# Rpl26 (Large ribosomal subunit protein uL24) in Rattus norvegicus

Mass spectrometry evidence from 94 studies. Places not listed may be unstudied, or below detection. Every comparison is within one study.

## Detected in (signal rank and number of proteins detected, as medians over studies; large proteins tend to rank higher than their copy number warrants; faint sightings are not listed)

• INS-1 cells — #130 of 5000 (1 study)
• submandibular gland — #130 of 4700 (1 study)
• testis — #150 of 3000 (4 studies, 110 to 250)
• INS-1 832/13 cells — #160 of 3200 (1 study)
• lung — #200 of 5100 (3 studies, 180 to 3200)
• spleen — #150 of 2600 (1 study)
• blood — #120 of 1400 (1 study)
• atrial cardiomyocytes — #210 of 4400 (1 study)
• RCS cells — #190 of 3400 (1 study)
• glomerulus — #290 of 6200 (1 study)
• bone marrow mesenchymal stromal cells — #330 of 7300 (1 study)
• kidney tubules — #310 of 5900 (1 study)
• oligodendrocyte precursor cells — #240 of 3400 (1 study)
• skeletal muscle — #220 of 2600 (2 studies, 190 to 240)
• kidney — #340 of 4000 (6 studies, 180 to 900)
• R28 cells — #360 of 4200 (1 study)
• spermatids — #400 of 4200 (1 study)
• cultured neuronal cells — #500 of 6300 (1 study)
• PC12 cells — #380 of 3600 (3 studies, 360 to 490)
• spermatocytes — #420 of 4300 (1 study)
• INS-1E cells — #540 of 6300 (2 studies, 190 to 890)
• primary hepatocytes — #390 of 2200 (1 study)
• prostate — #530 of 3900 (1 study)
• cerebral cortex — #570 of 3900 (1 study)
• liver microtissues — #280 of 880 (1 study)
• periodontal ligament — #240 of 600 (1 study)
• liver — #530 of 2800 (11 studies, middle half 200 to 620)
• muscle — #400 of 1400 (1 study)
• brain — #560 of 2800 (7 studies, 380 to 1700)
• astrocytes — #630 of 3700 (1 study)
• C6 cells — #400 of 1300 (1 study)
• cardiomyocytes — #650 of 3500 (4 studies, 550 to 860)
• frontal cortex — #850 of 5800 (2 studies, 200 to 1500)
• heart — #800 of 4400 (7 studies, 370 to 1100)
• tibialis anterior muscle — #330 of 640 (1 study)
• left ventricle — #960 of 5400 (1 study)
• hippocampus — #910 of 4600 (8 studies, middle half 540 to 1100)
• NR8383 macrophages — #480 of 1300 (1 study)
• biotube graft — #540 of 1600 (1 study)
• medial prefrontal cortex — #950 of 4500 (1 study)
• right ventricle — #1000 of 5300 (1 study)
• cardiac fibroblasts — #780 of 2800 (1 study)
• NR8383 cells — #930 of 3700 (2 studies, 600 to 1300)
• nucleus accumbens — #1200 of 5900 (2 studies, 740 to 1700)
• right atrium — #1200 of 5700 (1 study)
• Sertoli cells — #1100 of 4400 (1 study)
• left atrium — #1200 of 5600 (1 study)
• cortical neurons — #970 of 3300 (2 studies, 630 to 1300)
• ovary — #860 of 2400 (1 study)
• cardiomyocyte-neuron co-culture — #870 of 2500 (1 study)
• heart ventricle — #900 of 2100 (1 study)
• medial amygdala — #1400 of 4500 (1 study)
• neocortex — #1200 of 3300 (1 study)
• spinal cord — #1600 of 5500 (4 studies, 430 to 2400)
• cerebellar white matter — #1500 of 4900 (1 study)
• lateral septum — #1400 of 3800 (1 study)
• cerebellum molecular layer — #1900 of 5100 (1 study)
• heart left ventricle — #1600 of 3300 (3 studies, 1500 to 2100)
• trigeminal ganglion — #2300 of 4800 (1 study)
• neurointermediate lobe of pituitary — #3400 of 7400 (2 studies, 3000 to 3800)

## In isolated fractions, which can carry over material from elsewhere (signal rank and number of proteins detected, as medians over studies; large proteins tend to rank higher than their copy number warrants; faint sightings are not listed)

• INS-1E cells, membranes — #140 of 9300 (1 study)
• INS-1E cells, nucleus — #190 of 9300 (1 study)
• L6 myoblasts, membranes — #260 of 6200 (1 study)
• INS-1E cells, cytoplasm — #400 of 6800 (1 study)
• spermatids, manchette — #220 of 1700 (1 study)
• liver, microsomes — #460 of 5400 (1 study)
• right ventricle, mitochondria — #390 of 2500 (1 study)
• brain, synaptic vesicles — #500 of 3200 (1 study)
• hippocampus, synaptosomes — #550 of 2100 (1 study)
• frontal cortex, synaptosomes — #1900 of 6700 (1 study)

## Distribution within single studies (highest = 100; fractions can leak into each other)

• liver 100, spleen 54, testis 53, skeletal muscle 50, down to heart 30
• liver 100, testis 75, kidney 62, brain 41
• fractions of INS-1E cells: nucleus 100, membranes 67, whole 48, cytoplasm 34

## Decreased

• 3 days of differentiation vs undifferentiated myoblasts [membrane-enriched fraction of rat L6 myoblast cell line differentiated into myotubes]: 1.5x (n=3)

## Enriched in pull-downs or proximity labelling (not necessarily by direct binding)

• UV crosslinked vs non-crosslinked, phenylephrine-treated cells [RNA-interactome-capture pull-downs from cultured neonatal rat cardiomyocytes]: 2.5x (n=2)
• Lys63-ubiquitin pull-down vs control pull-down [pull-downs from primary rat cortical neuron cultures]: 9.6x (n=3)
• Cypher-BioID2 pull-down vs BioID2 alone [streptavidin pull-downs of biotinylated proteins from neonatal rat ventricular cardiomyocytes expressing BioID2]: 3.4x (n=3)

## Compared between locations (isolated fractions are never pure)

• synaptic vesicle fraction vs synaptosome fraction [Rattus norvegicus brain]: 3.4x higher (n=3)
• brain vs liver [Rattus norvegicus]: 2.4x lower (n=3)
• defect callus with scaffold vs contralateral bone, diabetic rats, 21 days [femoral bone tissue of rats]: 2.3x higher (n=4)
• cytoplasm vs total lysate [Rattus norvegicus INS-1E cells]: 1.9x lower (n=3)
• nucleus vs total lysate [Rattus norvegicus INS-1E cells]: 1.8x higher (n=3)
• kidney vs liver [Rattus norvegicus]: 1.6x lower (n=3)
• liver vs brain [Rattus norvegicus]: 3.1x higher (n=8, technical repeats)
• lung vs kidney [Rattus norvegicus]: 1.5x lower (n=4)
• skeletal muscle vs liver, both fresh frozen [Rattus norvegicus]: 3x lower (n=4)
• testis vs liver, both fresh frozen [Rattus norvegicus]: 1.9x lower (n=4)